## Septin-1 (Septin1) in Mus musculus [P42209]

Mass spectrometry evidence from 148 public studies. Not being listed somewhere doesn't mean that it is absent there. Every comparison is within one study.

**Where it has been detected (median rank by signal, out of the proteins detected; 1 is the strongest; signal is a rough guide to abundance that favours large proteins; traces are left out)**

- spleen T cells	no. 86 of 3300 (1 study)
- cancer-associated fibroblasts	no. 140 of 5500 (1 study)
- activated CD4+ T cells	no. 130 of 4600 (2 studies, 110 to 150)
- naive CD4+ T cells	no. 180 of 3500 (4 studies, 42 to 310)
- natural killer cells	no. 210 of 4600 (2 studies, 190 to 240)
- activated splenocytes	no. 230 of 5000 (1 study)
- naive CD8+ T cells	no. 270 of 4700 (2 studies, 260 to 280)
- CD4+ T cells	no. 340 of 6100 (9 studies, middle half 260 to 440)
- thymus	no. 400 of 7800 (3 studies, 89 to 710)
- induced regulatory T cells	no. 310 of 3800 (1 study)
- CD8+ T cells	no. 440 of 6500 (15 studies, middle half 350 to 650)
- gastruloids	no. 400 of 5000 (1 study)
- cytotoxic T cells	no. 490 of 6600 (5 studies, 420 to 520)
- thoracic aorta	no. 550 of 7900 (1 study)
- T-cell blasts	no. 400 of 4100 (1 study)
- γδT17 cells	no. 510 of 6100 (1 study)
- T cells	no. 500 of 5100 (4 studies, 390 to 890)
- spleen B cells	no. 540 of 5900 (2 studies, 490 to 600)
- splenic CD4+ T cells	no. 300 of 1700 (1 study)
- activated B cells	no. 680 of 7800 (2 studies, 450 to 900)
- Th2 cells	no. 700 of 7200 (2 studies, 390 to 1000)
- marginal zone B cells	no. 590 of 4900 (1 study)
- splenic marginal zone B cells	no. 590 of 4900 (1 study)
- bone marrow pro/pre-B cells	no. 550 of 4200 (1 study)
- B cells	no. 680 of 6000 (3 studies, 540 to 960)
- CGR8 cells	no. 710 of 6000 (1 study)
- Ba/F3 cells	no. 650 of 4900 (3 studies, 580 to 830)
- blood basophils	no. 590 of 3700 (1 study)
- lymph node T cells	no. 840 of 7000 (1 study)
- pluripotent stem cells	no. 880 of 7000 (1 study)
- activated T cells	no. 570 of 2300 (1 study)
- Th17 cells	no. 960 of 4600 (2 studies, 730 to 1200)
- pre-B cells	no. 840 of 3000 (2 studies, 610 to 1100)
- spleen	no. 1300 of 6300 (12 studies, middle half 690 to 2200)
- preMegE bone marrow progenitors	no. 1100 of 4200 (1 study)
- peritoneal exudate cells	no. 1300 of 4700 (1 study)
- blood myeloid cells	no. 1600 of 6000 (1 study)
- hematopoietic stem cells	no. 1500 of 5100 (2 studies, 960 to 2000)
- fetal liver HSPCs	no. 1300 of 3800 (1 study)
- embryonic stem cells	no. 1600 of 4900 (26 studies, middle half 1100 to 2200)
- preCFU-E bone marrow progenitors	no. 1500 of 4400 (1 study)
- reticulocytes	no. 1200 of 2500 (1 study)
- mIMCD-3 cells	no. 1800 of 4700 (1 study)
- lineage-negative bone marrow cells	no. 1600 of 4000 (1 study)
- bone marrow	no. 2100 of 6200 (3 studies, 1000 to 3900)
- peritoneal mast cells	no. 1900 of 4700 (1 study)
- bone marrow neutrophils	no. 1900 of 4200 (1 study)
- blood progenitor cells	no. 2900 of 8300 (1 study)
- forearm bone	no. 2700 of 6400 (1 study)
- pelvis	no. 2800 of 6100 (1 study)
- femur	no. 2900 of 6200 (1 study)
- calvaria	no. 2500 of 4600 (1 study)
- colon	no. 3600 of 8200 (4 studies, 850 to 6400)
- lung neutrophils	no. 2700 of 4200 (1 study)
- lung tumor	no. 3100 of 5500 (1 study)
- subcutaneous adipose tissue	no. 3300 of 6200 (2 studies, 1300 to 5300)
- splenic red pulp macrophages	no. 3500 of 6400 (1 study)
- lung	no. 4300 of 7300 (6 studies, 900 to 5300)
- spinal cord macrophages	no. 4700 of 8400 (1 study)
- intestine	no. 4600 of 8000 (1 study)
- visceral adipose tissue	no. 5300 of 8700 (1 study)

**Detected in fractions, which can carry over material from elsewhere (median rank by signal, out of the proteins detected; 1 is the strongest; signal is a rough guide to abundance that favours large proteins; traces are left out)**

- stem cells, chromatin	no. 510 of 4300 (1 study)
- T-cell blasts, T-cell immunological synaptosomes	no. 560 of 3300 (1 study)
- induced regulatory T cells, cell surface	no. 490 of 2400 (1 study)
- cancer-associated fibroblasts, culture medium	no. 660 of 3400 (1 study)
- striatum, synaptosomes	no. 1100 of 7800 (1 study)
- bone marrow, cytoplasm	no. 1300 of 7300 (1 study)
- embryonic stem cells, nucleus	no. 1200 of 6700 (1 study)
- embryonic stem cells, nuclear extract	no. 1100 of 3800 (1 study)
- bone marrow, membranes	no. 1700 of 8900 (1 study)

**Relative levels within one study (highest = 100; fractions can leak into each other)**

- thymus 100, spleen 64, lung 10

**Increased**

- Myc knockout vs control, in splenic follicular B cells from mice, sorted and activated in culture with anti-IgM and IL-4 for 24 h: 1.5x (n=3)
- DSS colitis day 10 vs healthy, in decellularized extracellular matrix of colon from mice: 1.6x (n=5)
- DSS colitis day 80 vs healthy, in decellularized extracellular matrix of colon from mice: 2.1x (n=5)
- CYLD-deficient vs wild-type, day 3 of reprogramming, in mouse embryonic fibroblasts and early iPSC colonies during reprogramming with Yamanaka factors: 1.5x (n=3)
- CYLD-deficient vs wild-type, day 4 of reprogramming, in mouse embryonic fibroblasts and early iPSC colonies during reprogramming with Yamanaka factors: 2.8x (n=3)
- 2iL to serum/LIF for 1 day vs 2iL, in mouse E14Tg2a embryonic stem cells: 2.4x (n=3)
- CHIR99021 only (PD0325901 withdrawn) for 1 day vs 2iL, in mouse E14Tg2a embryonic stem cells: 1.7x (n=3)
- imiquimod with vehicle gel vs vehicle gel only, in back skin of adult mice: 1.9x (n=6)
- 4 weeks vs 1 week of age, in spleen of C57BL/6J mice: 2.4x (n=10)

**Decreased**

- TLR9 ligand added vs none, in wild-type B cells stimulated with anti-IgM and anti-CD40, in splenic CD23+ B cells from mice, purified and stimulated in vitro: 1.4x (n=4)
- TLR9 ligand added vs none, in Rock1 knockout B cells stimulated with anti-IgM and anti-CD40, in splenic CD23+ B cells from mice, purified and stimulated in vitro: 1.3x (n=4)
- anti-CD40 + IL-4 (40 h) vs naive, in B cells purified from lymph nodes of adult C57BL/6 mice: 2.6x (n=3)
- anti-IgM + anti-CD40 + IL-4 (40 h) vs naive, in B cells purified from lymph nodes of adult C57BL/6 mice: 1.6x (n=3)
- anti-IgM + IL-4 (40 h) vs naive, in B cells purified from lymph nodes of adult C57BL/6 mice: 2x (n=3)
- Compound 27 Elovl1 inhibitor (7 days) vs vehicle, in membrane fraction of bone marrow cells from INR leukemic mice co-cultured with bone marrow endothelial cells: 2.3x (n=3)
- CD3/CD28 activation for 24 h vs non-stimulated, empty vector, in primary CD4+ T cells from mice transduced with an empty vector: 1.6x (n=4)
- CD3/CD28 activation for 48 h vs non-stimulated, empty vector, in primary CD4+ T cells from mice transduced with an empty vector: 2x (n=4)
- CD3/CD28 stimulation for 48 h vs not stimulated, Foxk1 knockout, in CD8+ T cells from wild-type mice: 1.5x (n=4)
- 48 h of epiblast-like cell induction vs untreated, in mouse embryonic stem cells (E14TG2a) differentiated towards epiblast-like cells: 1.9x (n=4)
- 72 h of epiblast-like cell induction vs untreated, in mouse embryonic stem cells (E14TG2a) differentiated towards epiblast-like cells: 3.9x (n=4)
- 2i + LIF medium vs serum + LIF medium, in 46C mouse embryonic stem cells: 1.7x (n=2)
- epiblast-like cells (48 h differentiation) vs naive embryonic stem cells, both wild type, in epiblast-like cells differentiated for 48 h from mouse J1 embryonic stem cells vs naive mouse J1 embryonic stem cells cultured in 2i/LIF: 2.6x (n=3)
- 48 h vs 0 h, in mouse embryonic stem cell-derived gastruloids: 1.6x (n=3)
- 72 h vs 0 h, in mouse embryonic stem cell-derived gastruloids: 3.7x (n=3)
- 96 h vs 0 h, in mouse embryonic stem cell-derived gastruloids: 8.5x (n=3)
- 120 h vs 0 h, in mouse embryonic stem cell-derived gastruloids: quantified only in 0 h (n=3)
- high-fat diet-induced obesity vs chow-fed control, in inguinal white adipose tissue of adult male C57BL/6J mice: 1.9x (n=5)
- Slc6a6 (TauT) knockout vs wild type, in Lin-negative leukemia stem cells sorted from spleens of leukemic mice: 1.7x (n=5)
- advanced NASH (fibrotic) vs normal, in liver of mice: 2.1x (n=8)
- old (24 months) vs young (3 months), in whole lung of C57BL/6 mice: quantified only in young (n=4)
- Pkp2 conditional knockout vs control, in right ventricle of mice: 1.5x (n=5)
- zygotene vs leptotene spermatocytes, in sorted male germ cells from mouse testis: quantified only in Leptotene (n=3)
- cold (5 °C) vs thermoneutral (30 °C), 3 weeks, in subcutaneous white adipose tissue of male C57BL/6J mice: 2.7x (n=5)

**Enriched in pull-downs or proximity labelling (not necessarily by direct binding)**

- FLAG-Eif4a2 PTC pull-down vs empty FLAG vector, in anti-FLAG pull-downs from Eif4a2-knockout mouse embryonic stem cells: 3.3x (n=3)

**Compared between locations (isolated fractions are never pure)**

- BFP-positive vs reporter-negative cells, in FACS-sorted cells from mouse embryonic stem cell-derived gastruloids: quantified only in BFP-positive (n=3)
- lung vs kidney, in Mus musculus: quantified only in lung (n=3)
- sorted mast cells vs total peritoneal exudate cells, in Mus musculus: 1.6x lower (n=6)
- pDC vs cDC1, in Mus musculus: 1.9x higher (n=4)
- preCFU-E vs preMegE, both wild type, in Mus musculus: 1.6x lower (n=3)
- exosomes vs parental cell lysate, in Mus musculus T-cell blasts: 6.7x lower (n=3)
- TIS vs parental cell lysate, in Mus musculus T-cell blasts: 1.7x lower (n=3)
- exosomes vs parental cell lysate, in Mus musculus T-cell blasts: 2.6x lower (n=3)

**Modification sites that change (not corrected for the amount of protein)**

- S206 phosphorylation (P42209): Ybx1 shRNA knockdown vs non-targeting shRNA, in mouse Ba/F3 pro-B cells expressing JAK2 V617F: 2.1x higher (n=4)
- S206 phosphorylation (P42209): 72 h of epiblast-like cell induction vs untreated, in mouse embryonic stem cells (E14TG2a) differentiated towards epiblast-like cells: 11x lower (n=4)
- S314 phosphorylation (P42209): JAK2 V617F vs wild-type JAK2, both untreated, in mouse Ba/F3 pro-B cells expressing JAK2: 2.2x lower (n=4)
- T316 phosphorylation (P42209): JAK2 V617F vs wild-type JAK2, both untreated, in mouse Ba/F3 pro-B cells expressing JAK2: 2.1x lower (n=4)
- T316 phosphorylation (P42209): MEK inhibitor vs DMSO, in mouse Ba/F3 pro-B cells expressing JAK2 V617F: quantified only in DMSO (n=4)
- T316 phosphorylation (P42209): 30 min of epiblast-like cell induction vs untreated, in mouse embryonic stem cells (E14TG2a) differentiated towards epiblast-like cells: 8.3x higher (n=4)
- Y5 phosphorylation (P42209): TCR stimulation (15 s) vs unstimulated, in short-term expanded primary CD4+ T cells from mouse lymph nodes and spleen: 3x higher (n=3)
- Y5 phosphorylation (P42209): TCR stimulation (30 s) vs unstimulated, in short-term expanded primary CD4+ T cells from mouse lymph nodes and spleen: 2.3x higher (n=3)
- Y5 phosphorylation (P42209): TCR stimulation (120 s) vs unstimulated, in short-term expanded primary CD4+ T cells from mouse lymph nodes and spleen: 2.1x higher (n=3)
- Y5 phosphorylation (P42209): N4 peptide-MHC-I tetramer (30 s) vs unstimulated, in short-term expanded OT-I CD8+ T cells from mouse lymph nodes and spleens, cultured with anti-CD3/anti-CD28 and IL-2: 3x higher (n=3)
- Y5 phosphotyrosine (P42209): Fgfr2 lacking exon 18 vs full-length Fgfr2, in mouse NMuMG mammary epithelial cells stably expressing the indicated construct: quantified only in Fgfr2-dE18 (n=3)